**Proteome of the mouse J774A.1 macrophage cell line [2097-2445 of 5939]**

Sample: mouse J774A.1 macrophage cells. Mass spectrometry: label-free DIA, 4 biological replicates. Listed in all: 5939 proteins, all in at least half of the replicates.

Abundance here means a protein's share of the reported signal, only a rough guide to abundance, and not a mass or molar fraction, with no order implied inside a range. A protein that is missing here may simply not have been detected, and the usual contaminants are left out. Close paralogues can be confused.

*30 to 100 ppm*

| gene name | accession | description |
| --- | --- | --- |
| Aak1 | Q3UHJ0 | AP2-associated protein kinase 1 |
| Abcb7 | Q61102 | Iron-sulfur clusters transporter ABCB7, mitochondrial |
| Abcd3 | P55096 | ATP-binding cassette sub-family D member 3 |
| Abhd16a | Q9Z1Q2 | Phosphatidylserine lipase ABHD16A |
| Abraxas2 | Q3TCJ1 | BRISC complex subunit Abraxas 2 |
| Abt1 | Q9QYL7 | Activator of basal transcription 1 |
| Acot8 | P58137 | Acyl-coenzyme A thioesterase 8 |
| Acot9 | Q9R0X4 | Acyl-coenzyme A thioesterase 9, mitochondrial |
| Acox3 | Q9EPL9 | Peroxisomal acyl-coenzyme A oxidase 3 |
| Ado | Q6PDY2 | 2-aminoethanethiol dioxygenase |
| Afg3l1 | Q920A7 | Mitochondrial inner membrane m-AAA protease component AFG3L1 |
| Afg3l2 | Q8JZQ2 | Mitochondrial inner membrane m-AAA protease component AFG3L2 |
| Agk | Q9ESW4 | Acylglycerol kinase, mitochondrial |
| Ago2 | Q8CJG0 | Protein argonaute-2 |
| Ahctf1 | Q8CJF7 | Protein ELYS |
| Akap1 | O08715 | A-kinase anchor protein 1, mitochondrial |
| Alad | P10518 | Delta-aminolevulinic acid dehydratase |
| Alcam | Q61490 | CD166 antigen |
| Aldh4a1 | Q8CHT0 | Delta-1-pyrroline-5-carboxylate dehydrogenase, mitochondrial |
| Alox5 | P48999 | Polyunsaturated fatty acid 5-lipoxygenase |
| Ankfy1 | Q810B6 | Rabankyrin-5 |
| Ap3b1 | Q9Z1T1 | AP-3 complex subunit beta-1 |
| Apeh | Q8R146 | Acylamino-acid-releasing enzyme |
| Arf6 | P62331 | ADP-ribosylation factor 6 |
| Arhgap25 | Q8BYW1 | Rho GTPase-activating protein 25 |
| Arhgap30 | Q640N3 | Rho GTPase-activating protein 30 |
| Asap1 | Q9QWY8 | Arf-GAP with SH3 domain, ANK repeat and PH domain-containing protein 1 |
| Asl | Q91YI0 | Argininosuccinate lyase |
| Atad2 | Q8CDM1 | ATPase family AAA domain-containing protein 2 |
| Atp7a | Q64430 | Copper-transporting ATPase 1 |
| Atxn10 | P28658 | Ataxin-10 |
| B4galt1 | P15535 | Beta-1,4-galactosyltransferase 1 |
| Bak1 | O08734 | Bcl-2 homologous antagonist/killer |
| Banf1 | O54962 | Barrier-to-autointegration factor |
| Bcas2 | Q9D287 | Pre-mRNA-splicing factor SPF27 |
| Bcl7c | O08664 | B-cell CLL/lymphoma 7 protein family member C |
| Bola2 | Q8BGS2 | BolA-like protein 2 |
| Bri3bp | Q8BXV2 | BRI3-binding protein |
| Brox | Q8K2Q7 | BRO1 domain-containing protein BROX |
| Btf3l4 | Q9CQH7 | Transcription factor BTF3 homolog 4 |
| Bud31 | Q6PGH1 | Protein BUD31 homolog |
| Cab39 | Q06138 | Calcium-binding protein 39 |
| Cbl | P22682 | E3 ubiquitin-protein ligase CBL |
| Ccar2 | Q8VDP4 | Cell cycle and apoptosis regulator protein 2 |
| Ccdc167 | Q9D162 | Coiled-coil domain-containing protein 167 |
| Ccs | Q9WU84 | Copper chaperone for superoxide dismutase |
| Cct6b | Q61390 | T-complex protein 1 subunit zeta-2 |
| Cd2ap | Q9JLQ0 | CD2-associated protein |
| Cd47 | Q61735 | Leukocyte surface antigen CD47 |
| Cebpz | P53569 | CCAAT/enhancer-binding protein zeta |
| Cers4 | Q9D6J1 | Ceramide synthase 4 |
| Cers5 | Q9D6K9 | Ceramide synthase 5 |
| Cgas | Q8C6L5 | Cyclic GMP-AMP synthase |
| Chmp1b1/Chmp1b2 | Q99LU0 | Charged multivesicular body protein 1B1 |
| Commd2 | Q8BXC6 | COMM domain-containing protein 2 |
| Cope | O89079 | Coatomer subunit epsilon |
| Cops2 | P61202 | COP9 signalosome complex subunit 2 |
| Cops5 | O35864 | COP9 signalosome complex subunit 5 |
| Cops7a | Q9CZ04 | COP9 signalosome complex subunit 7a |
| Cox5b | P19536 | Cytochrome c oxidase subunit 5B, mitochondrial |
| Cox7a2l | Q61387 | Cytochrome c oxidase subunit 7A2-like, mitochondrial |
| Cpd | O89001 | Carboxypeptidase D |
| Cpne3 | Q8BT60 | Copine-3 |
| Cpne8 | Q9DC53 | Copine-8 |
| Cpsf2 | O35218 | Cleavage and polyadenylation specificity factor subunit 2 |
| Cr1l | Q64735 | Complement component receptor 1-like protein |
| Crkl | P47941 | Crk-like protein |
| Crlf3 | Q9Z2L7 | Cytokine receptor-like factor 3 |
| Ctbp1 | O88712 | C-terminal-binding protein 1 |
| Ctr9 | Q62018 | RNA polymerase-associated protein CTR9 homolog |
| Cul3 | Q9JLV5 | Cullin-3 |
| Cul4b | A2A432 | Cullin-4B |
| Cul5 | Q9D5V5 | Cullin-5 |
| Cwc22 | Q8C5N3 | Pre-mRNA-splicing factor CWC22 homolog |
| Dbi | P31786 | Acyl-CoA-binding protein |
| Ddx10 | Q80Y44 | Probable ATP-dependent RNA helicase DDX10 |
| Decr1 | Q9CQ62 | 2,4-dienoyl-CoA reductase [(3E)-enoyl-CoA-producing], mitochondrial |
| Degs1 | O09005 | Sphingolipid delta(4)-desaturase DES1 |
| Dera | Q91YP3 | Deoxyribose-phosphate aldolase |
| Dhodh | O35435 | Dihydroorotate dehydrogenase (quinone), mitochondrial |
| Dhrs3 | O88876 | Short-chain dehydrogenase/reductase 3 |
| Dhrs7 | Q9CXR1 | Dehydrogenase/reductase SDR family member 7 |
| Dhx30 | Q99PU8 | ATP-dependent RNA helicase DHX30 |
| Diaph1 | O08808 | Protein diaphanous homolog 1 |
| Dmap1 | Q9JI44 | DNA methyltransferase 1-associated protein 1 |
| Dnaja3 | Q99M87 | DnaJ homolog subfamily A member 3, mitochondrial |
| Dnajc11 | Q5U458 | DnaJ homolog subfamily C member 11 |
| Dnajc2 | P54103 | DnaJ homolog subfamily C member 2 |
| Dnmt3a | O88508 | DNA (cytosine-5)-methyltransferase 3A |
| Ecpas | Q6PDI5 | Proteasome adapter and scaffold protein ECM29 |
| Ehmt1 | Q5DW34 | Histone-lysine N-methyltransferase EHMT1 |
| Eif3m | Q99JX4 | Eukaryotic translation initiation factor 3 subunit M |
| Eif4g3 | Q80XI3 | Eukaryotic translation initiation factor 4 gamma 3 |
| Emb | P21995 | Embigin |
| Ergic3 | Q9CQE7 | Endoplasmic reticulum-Golgi intermediate compartment protein 3 |
| Etfdh | Q921G7 | Electron transfer flavoprotein-ubiquinone oxidoreductase, mitochondrial |
| Ezh2 | Q61188 | Histone-lysine N-methyltransferase EZH2 |
| Faf1 | P54731 | FAS-associated factor 1 |
| Fcf1 | Q9CTH6 | rRNA-processing protein FCF1 homolog |
| Fhod1 | Q6P9Q4 | FH1/FH2 domain-containing protein 1 |
| Fkbp15 | Q6P9Q6 | FK506-binding protein 15 |
| Flot2 | Q60634 | Flotillin-2 |
| Fndc3b | Q6NWW9 | Fibronectin type III domain-containing protein 3B |
| Frmd8 | Q3UFK8 | FERM domain-containing protein 8 |
| Fuca1 | Q99LJ1 | Tissue alpha-L-fucosidase |
| Fv4 | P11370 | Retrovirus-related Env polyprotein from Fv-4 locus |
| Fxr2 | Q9WVR4 | RNA-binding protein FXR2 |
| Galns | Q571E4 | N-acetylgalactosamine-6-sulfatase |
| Gfer | P56213 | FAD-linked sulfhydryl oxidase ALR |
| Gga1 | Q8R0H9 | ADP-ribosylation factor-binding protein GGA1 |
| Golt1b | Q9CR60 | Vesicle transport protein GOT1B |
| Gtf2f2 | Q8R0A0 | General transcription factor IIF subunit 2 |
| Hccs | P53702 | Holocytochrome c-type synthase |
| Hdac2 | P70288 | Histone deacetylase 2 |
| Hibch | Q8QZS1 | 3-hydroxyisobutyryl-CoA hydrolase, mitochondrial |
| Hint2 | Q9D0S9 | Adenosine 5'-monophosphoramidase HINT2 |
| Hirip3 | Q8BLH7 | HIRA-interacting protein 3 |
| Hmbs | P22907 | Porphobilinogen deaminase |
| Hmgcr | Q01237 | 3-hydroxy-3-methylglutaryl-coenzyme A reductase |
| Hsd17b7 | O88736 | 3-keto-steroid reductase/17-beta-hydroxysteroid dehydrogenase 7 |
| Hsd17b8 | P50171 | (3R)-3-hydroxyacyl-CoA dehydrogenase |
| Htatsf1 | Q8BGC0 | 17S U2 SnRNP complex component HTATSF1 |
| Iah1 | Q9DB29 | Isoamyl acetate-hydrolyzing esterase 1 homolog |
| Idi1 | P58044 | Isopentenyl-diphosphate Delta-isomerase 1 |
| Igbp1 | Q61249 | Immunoglobulin-binding protein 1 |
| Ikzf1 | Q03267 | DNA-binding protein Ikaros |
| Inppl1 | Q6P549 | Phosphatidylinositol 3,4,5-trisphosphate 5-phosphatase 2 |
| Irf5 | P56477 | Interferon regulatory factor 5 |
| Itgb5 | O70309 | Integrin beta-5 |
| Itsn2 | Q9Z0R6 | Intersectin-2 |
| Iws1 | Q8C1D8 | Protein IWS1 homolog |
| Kdm1a | Q6ZQ88 | Lysine-specific histone demethylase 1A |
| Kdm2a | P59997 | Lysine-specific demethylase 2A |
| Kif11 | Q6P9P6 | Kinesin-like protein KIF11 |
| Kif5c/Kif5a/Kif5b | P28738 | Kinesin heavy chain isoform 5C |
| Klc2 | O88448 | Kinesin light chain 2 |
| Klhdc4 | Q921I2 | Kelch domain-containing protein 4 |
| Kri1 | Q8VDQ9 | Protein KRI1 homolog |
| Larp4b | Q6A0A2 | La-related protein 4B |
| Las1l | A2BE28 | Ribosomal biogenesis protein LAS1L |
| Leo1 | Q5XJE5 | RNA polymerase-associated protein LEO1 |
| Lin7c | O88952 | Protein lin-7 homolog C |
| Llph | Q9D945 | Protein LLP homolog |
| Lrch4 | Q921G6 | Leucine-rich repeat and calponin homology domain-containing protein 4 |
| Lsg1 | Q3UM18 | Large subunit GTPase 1 homolog |
| Luc7l3 | Q5SUF2 | Luc7-like protein 3 |
| Lyrm4 | Q8K215 | LYR motif-containing protein 4 |
| Mad1l1 | Q9WTX8 | Mitotic spindle assembly checkpoint protein MAD1 |
| Mak16 | Q8BGS0 | Protein MAK16 homolog |
| Marcks | P26645 | Myristoylated alanine-rich C-kinase substrate |
| Mcl1 | P97287 | Induced myeloid leukemia cell differentiation protein Mcl-1 homolog |
| Me1 | P06801 | NADP-dependent malic enzyme |
| Mfge8 | P21956 | Lactadherin |
| Mfsd10 | Q9D2V8 | Major facilitator superfamily domain-containing protein 10 |
| Mgat2 | Q921V5 | Alpha-1,6-mannosyl-glycoprotein 2-beta-N-acetylglucosaminyltransferase |
| Mlf2 | Q99KX1 | Myeloid leukemia factor 2 |
| Mmtag2 | Q99LX5 | Multiple myeloma tumor-associated protein 2 homolog |
| Mre11 | Q61216 | Double-strand break repair protein MRE11 |
| Mrm3 | Q5ND52 | rRNA methyltransferase 3, mitochondrial |
| Mrpl1 | Q99N96 | Large ribosomal subunit protein uL1m |
| Mrpl11 | Q9CQF0 | Large ribosomal subunit protein uL11m |
| Mrpl16 | Q99N93 | Large ribosomal subunit protein uL16m |
| Mrpl19 | Q9D338 | Large ribosomal subunit protein bL19m |
| Mrpl27 | Q99N92 | Large ribosomal subunit protein bL27m |
| Mrpl37 | Q921S7 | Large ribosomal subunit protein mL37 |
| Mrps11 | Q9DCA2 | Small ribosomal subunit protein uS11m |
| Mrps17 | Q9CQE3 | Small ribosomal subunit protein uS17m |
| Mrps18b | Q99N84 | Small ribosomal subunit protein mS40 |
| Mrps24 | Q9CQV5 | Small ribosomal subunit protein uS3m |
| Mta3 | Q924K8 | Metastasis-associated protein MTA3 |
| Mtss1 | Q8R1S4 | Protein MTSS 1 |
| Mtx2 | O88441 | Metaxin-2 |
| Naa25 | Q8BWZ3 | N-alpha-acetyltransferase 25, NatB auxiliary subunit |
| Nadk | P58058 | NAD kinase |
| Nae1 | Q8VBW6 | NEDD8-activating enzyme E1 regulatory subunit |
| Nagk | Q9QZ08 | N-acetyl-D-glucosamine kinase |
| Ncbp3 | Q8BZR9 | Nuclear cap-binding protein subunit 3 |
| Ndrg3 | Q9QYF9 | Protein NDRG3 |
| Ndufa11 | Q9D8B4 | NADH dehydrogenase [ubiquinone] 1 alpha subcomplex subunit 11 |
| Ndufaf4 | Q9D1H6 | NADH dehydrogenase [ubiquinone] 1 alpha subcomplex assembly factor 4 |
| Ndufb6 | Q3UIU2 | NADH dehydrogenase [ubiquinone] 1 beta subcomplex subunit 6 |
| Ndufv2 | Q9D6J6 | NADH dehydrogenase [ubiquinone] flavoprotein 2, mitochondrial |
| Nedd8 | P29595 | Ubiquitin-like protein NEDD8 |
| Nemf | Q8CCP0 | Ribosome quality control complex subunit NEMF |
| Nfkb1 | P25799 | Nuclear factor NF-kappa-B p105 subunit |
| Ngdn | Q9DB96 | Neuroguidin |
| Nherf1 | P70441 | Na(+)/H(+) exchange regulatory cofactor NHE-RF1 |
| Nhlrc3 | Q8CCH2 | NHL repeat-containing protein 3 |
| Nip7 | Q9CXK8 | 60S ribosome subunit biogenesis protein NIP7 homolog |
| Nipsnap2 | O55126 | Protein NipSnap homolog 2 |
| Noc4l | Q8BHY2 | Nucleolar complex protein 4 homolog |
| Npepl1 | Q6NSR8 | Probable aminopeptidase NPEPL1 |
| Ntpcr | Q9CQA9 | Cancer-related nucleoside-triphosphatase homolog |
| Nubp2 | Q9R061 | Cytosolic Fe-S cluster assembly factor NUBP2 |
| Nup160 | Q9Z0W3 | Nuclear pore complex protein Nup160 |
| Odr4 | Q4PJX1 | Protein odr-4 homolog |
| Ogfr | Q99PG2 | Opioid growth factor receptor |
| Osgep | Q8BWU5 | tRNA N6-adenosine threonylcarbamoyltransferase |
| Otub1 | Q7TQI3 | Ubiquitin thioesterase OTUB1 |
| Otulin | Q3UCV8 | Ubiquitin thioesterase otulin |
| Oxsr1 | Q6P9R2 | Serine/threonine-protein kinase OSR1 |
| P4ha2 | Q60716 | Prolyl 4-hydroxylase subunit alpha-2 |
| Pafah1b3 | Q61205 | Platelet-activating factor acetylhydrolase IB subunit alpha1 |
| Pcmt1 | P23506 | Protein-L-isoaspartate(D-aspartate) O-methyltransferase |
| Pcyt2 | Q922E4 | Ethanolamine-phosphate cytidylyltransferase |
| Pdcd10 | Q8VE70 | Programmed cell death protein 10 |
| Pde12 | Q3TIU4 | 2',5'-phosphodiesterase 12 |
| Pdk3 | Q922H2 | [Pyruvate dehydrogenase (acetyl-transferring)] kinase isozyme 3, mitochondrial |
| Pds5b | Q4VA53 | Sister chromatid cohesion protein PDS5 homolog B |
| Pfkl | P12382 | ATP-dependent 6-phosphofructokinase, liver type |
| Phc2 | Q9QWH1 | Polyhomeotic-like protein 2 |
| Phf6 | Q9D4J7 | PHD finger protein 6 |
| Pilra | Q2YFS3 | Paired immunoglobulin-like type 2 receptor alpha |
| Pitpnb | P53811 | Phosphatidylinositol transfer protein beta isoform |
| Pkn1 | P70268 | Serine/threonine-protein kinase N1 |
| Plk1 | Q07832 | Serine/threonine-protein kinase PLK1 |
| Pls1/Pls3 | Q3V0K9 | Plastin-1 |
| Pml | Q60953 | Protein PML |
| Pnkp | Q9JLV6 | Bifunctional polynucleotide phosphatase/kinase |
| Pno1 | Q9CPS7 | RNA-binding protein PNO1 |
| Pofut1 | Q91ZW2 | GDP-fucose protein O-fucosyltransferase 1 |
| Pold1 | P52431 | DNA polymerase delta catalytic subunit |
| Polr1b | P70700 | DNA-directed RNA polymerase I subunit RPA2 |
| Pom121 | Q8K3Z9 | Nuclear envelope pore membrane protein POM 121 |
| Ppil2 | Q9D787 | RING-type E3 ubiquitin-protein ligase PPIL2 |
| Ppp1r9b | Q6R891 | Neurabin-2 |
| Ppp4r1 | Q8K2V1 | Serine/threonine-protein phosphatase 4 regulatory subunit 1 |
| Ppp6c | Q9CQR6 | Serine/threonine-protein phosphatase 6 catalytic subunit |
| Prim1 | P20664 | DNA primase small subunit |
| Prkaa1 | Q5EG47 | 5'-AMP-activated protein kinase catalytic subunit alpha-1 |
| Prkacb | P68181 | cAMP-dependent protein kinase catalytic subunit beta |
| Prmt5 | Q8CIG8 | Protein arginine N-methyltransferase 5 |
| Prpf38a | Q4FK66 | Pre-mRNA-splicing factor 38A |
| Prpsap1 | Q9D0M1 | Phosphoribosyl pyrophosphate synthase-associated protein 1 |
| Psmd9 | Q9CR00 | 26S proteasome non-ATPase regulatory subunit 9 |
| Pspc1 | Q8R326 | Paraspeckle component 1 |
| Ptk2b | Q9QVP9 | Protein-tyrosine kinase 2-beta |
| Ptpn12 | P35831 | Tyrosine-protein phosphatase non-receptor type 12 |
| Ptpn18 | Q61152 | Tyrosine-protein phosphatase non-receptor type 18 |
| Pum1 | Q80U78 | Pumilio homolog 1 |
| Pum2 | Q80U58 | Pumilio homolog 2 |
| Qprt | Q91X91 | Nicotinate-nucleotide pyrophosphorylase [carboxylating] |
| Rab3gap1 | Q80UJ7 | Rab3 GTPase-activating protein catalytic subunit |
| Rab5a | Q9CQD1 | Ras-related protein Rab-5A |
| Rala | P63321 | Ras-related protein Ral-A |
| Rasa3 | Q60790 | Ras GTPase-activating protein 3 |
| Rassf2 | Q8BMS9 | Ras association domain-containing protein 2 |
| Rbm12 | Q8R4X3 | RNA-binding protein 12 |
| Rbms1 | Q91W59 | RNA-binding motif, single-stranded-interacting protein 1 |
| Rcl1 | Q9JJT0 | RNA 3'-terminal phosphate cyclase-like protein |
| Rcsd1 | Q3UZA1 | CapZ-interacting protein |
| Rexo4 | Q6PAQ4 | RNA exonuclease 4 |
| Rfc1 | P35601 | Replication factor C subunit 1 |
| Rftn1 | Q6A0D4 | Raftlin |
| Rhbdd1 | Q8BHC7 | Rhomboid-related protein 4 |
| Rheb | Q921J2 | GTP-binding protein Rheb |
| Rhob | P62746 | Rho-related GTP-binding protein RhoB |
| Rhot1 | Q8BG51 | Mitochondrial Rho GTPase 1 |
| Rif1 | Q6PR54 | Telomere-associated protein RIF1 |
| Riox1 | Q9JJF3 | Ribosomal oxygenase 1 |
| Rnmt | Q9D0L8 | mRNA cap guanine-N(7) methyltransferase |
| Rpl37 | Q9D823 | Large ribosomal subunit protein eL37 |
| Rps19bp1 | Q8C6B9 | Active regulator of SIRT1 |
| Rpusd4 | Q9CWX4 | Pseudouridylate synthase RPUSD4, mitochondrial |
| Rrp7a | Q9D1C9 | Ribosomal RNA-processing protein 7 homolog A |
| Rtf2 | Q99K95 | Replication termination factor 2 |
| S100a6 | P14069 | Protein S100-A6 |
| Sdad1 | Q80UZ2 | Protein SDA1 homolog |
| Sec23ip | Q6NZC7 | SEC23-interacting protein |
| Seh1l | Q8R2U0 | Nucleoporin SEH1 |
| Sel1l | Q9Z2G6 | Protein sel-1 homolog 1 |
| Septin11 | Q8C1B7 | Septin-11 |
| Setd3 | Q91WC0 | Actin-histidine N-methyltransferase |
| Sh3pxd2b | A2AAY5 | SH3 and PX domain-containing protein 2B |
| Sigmar1 | O55242 | Sigma non-opioid intracellular receptor 1 |
| Skp1 | Q9WTX5 | S-phase kinase-associated protein 1 |
| Slc29a1 | Q9JIM1 | Equilibrative nucleoside transporter 1 |
| Slc30a1 | Q60738 | Proton-coupled zinc antiporter SLC30A1 |
| Slc35b2 | Q91ZN5 | Adenosine 3'-phospho 5'-phosphosulfate transporter 1 |
| Smarcb1 | Q9Z0H3 | SWI/SNF-related matrix-associated actin-dependent regulator of chromatin subfamily B member 1 |
| Sms | P97355 | Spermine synthase |
| Snrpc | Q62241 | U1 small nuclear ribonucleoprotein C |
| Snx18 | Q91ZR2 | Sorting nexin-18 |
| Specc1 | Q5SXY1 | Cytospin-B |
| Spn | P15702 | Leukosialin |
| Spns1 | Q8R0G7 | Protein spinster homolog 1 |
| Sptlc2 | P97363 | Serine palmitoyltransferase 2 |
| Sqle | P52019 | Squalene monooxygenase |
| Ssr3 | Q9DCF9 | Translocon-associated protein subunit gamma |
| Stab1 | Q8R4Y4 | Stabilin-1 |
| Stag2 | O35638 | Cohesin subunit SA-2 |
| Stat1 | P42225 | Signal transducer and activator of transcription 1 |
| Stau1 | Q9Z108 | Double-stranded RNA-binding protein Staufen homolog 1 |
| Steap3 | Q8CI59 | Metalloreductase STEAP3 |
| Strip1 | Q8C079 | Striatin-interacting protein 1 |
| Strn | O55106 | Striatin |
| Stx4 | P70452 | Syntaxin-4 |
| Tap2 | P36371 | Antigen peptide transporter 2 |
| Tars2 | Q3UQ84 | Threonine--tRNA ligase, mitochondrial |
| Tbc1d10b | Q8BHL3 | TBC1 domain family member 10B |
| Tbrg4 | Q91YM4 | FAST kinase domain-containing protein 4 |
| Tex10 | Q3URQ0 | Testis-expressed protein 10 |
| Them6 | Q80ZW2 | Protein THEM6 |
| Thoc6 | Q5U4D9 | THO complex subunit 6 homolog |
| Thop1 | Q8C1A5 | Thimet oligopeptidase |
| Thyn1 | Q91YJ3 | Thymocyte nuclear protein 1 |
| Tlr7 | P58681 | Toll-like receptor 7 |
| Tma7 | Q8K003 | Translation machinery-associated protein 7 |
| Tmem126a | Q9D8Y1 | Transmembrane protein 126A |
| Tmem165 | P52875 | Putative divalent cation/proton antiporter TMEM165 |
| Tmem30a | Q8VEK0 | Cell cycle control protein 50A |
| Tmem41b | Q8K1A5 | Transmembrane protein 41B |
| Tmem70 | Q921N7 | Transmembrane protein 70, mitochondrial |
| Tmx3 | Q8BXZ1 | Protein disulfide-isomerase TMX3 |
| Tnpo3 | Q6P2B1 | Transportin-3 |
| Tpd52 | Q62393 | Tumor protein D52 |
| Trpv2 | Q9WTR1 | Transient receptor potential cation channel subfamily V member 2 |
| Tubb2a/Tubb2b | Q7TMM9 | Tubulin beta-2A chain |
| Tubb2b | Q9CWF2 | Tubulin beta-2B chain |
| Txlna | Q6PAM1 | Alpha-taxilin |
| Txndc17 | Q9CQM5 | Thioredoxin domain-containing protein 17 |
| Ube2s | Q921J4 | Ubiquitin-conjugating enzyme E2 S |
| Ube2v2 | Q9D2M8 | Ubiquitin-conjugating enzyme E2 variant 2 |
| Ubl4a | P21126 | Ubiquitin-like protein 4A |
| Ubr4 | A2AN08 | E3 ubiquitin-protein ligase UBR4 |
| Ubxn4 | Q8VCH8 | UBX domain-containing protein 4 |
| Unc119 | Q9Z2R6 | Protein unc-119 homolog A |
| Unc45a | Q99KD5 | Protein unc-45 homolog A |
| Uqcc2 | Q9CQY6 | Ubiquinol-cytochrome c reductase complex assembly factor 2 |
| Uqcrh | P99028 | Cytochrome b-c1 complex subunit 6, mitochondrial |
| Uso1 | Q9Z1Z0 | General vesicular transport factor p115 |
| Usp10 | P52479 | Ubiquitin carboxyl-terminal hydrolase 10 |
| Utp15 | Q8C7V3 | U3 small nucleolar RNA-associated protein 15 homolog |
| Utp20 | Q5XG71 | Small subunit processome component 20 homolog |
| Utp6 | Q8VCY6 | U3 small nucleolar RNA-associated protein 6 homolog |
| Vps11 | Q91W86 | Vacuolar protein sorting-associated protein 11 homolog |
| Vps25 | Q9CQ80 | Vacuolar protein-sorting-associated protein 25 |
| Wdr3 | Q8BHB4 | WD repeat-containing protein 3 |
| Wdr77 | Q99J09 | Methylosome protein WDR77 |
| Wiz | O88286 | Protein Wiz |
| Wtap | Q9ER69 | Pre-mRNA-splicing regulator WTAP |
| Xrcc1 | Q60596 | DNA repair protein XRCC1 |
| Yipf4 | Q8C407 | Protein YIPF4 |
| Ylpm1 | Q9R0I7 | YLP motif-containing protein 1 |
| Ythdc1 | E9Q5K9 | YTH domain-containing protein 1 |
| Zc3hc1 | Q80YV2 | Zinc finger C3HC-type protein 1 |
| Zfr | O88532 | Zinc finger RNA-binding protein |
| Znf622 | Q91VY9 | Cytoplasmic 60S subunit biogenesis factor ZNF622 |
| Znf638 | Q61464 | Zinc finger protein 638 |